BV898_02231 (Alpha-soluble NSF attachment protein), Hypsibius exemplaris [A0A1W0X993]

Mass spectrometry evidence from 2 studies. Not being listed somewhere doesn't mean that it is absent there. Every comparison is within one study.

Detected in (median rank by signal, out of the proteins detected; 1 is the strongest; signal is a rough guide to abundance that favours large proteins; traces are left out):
- whole organism — #880 of 2700 (1 study)
- whole body — #810 of 2000 (1 study)

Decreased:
- 500 Gy gamma irradiation with 18 h recovery vs untreated [whole adult Hypsibius exemplaris tardigrades]: 1.8× (n=3)